LPCAT1 – Lysophosphatidylcholine acyltransferase 1, Chlorocebus sabaeus [A0A0D9RXQ8]

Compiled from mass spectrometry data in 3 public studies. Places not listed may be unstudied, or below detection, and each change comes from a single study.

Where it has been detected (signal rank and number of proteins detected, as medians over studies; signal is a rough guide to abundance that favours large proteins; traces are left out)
COS-7 cells | #1400 of 7900 (1 study)
Vero E6 cells (Chlorocebus sabaeus with Severe acute respiratory syndrome coronavirus 2) | #1600 of 5200 (2 studies, 1600 to 1700)
Vero E6 cells | #1700 of 5100 (2 studies, 1700 to 1800)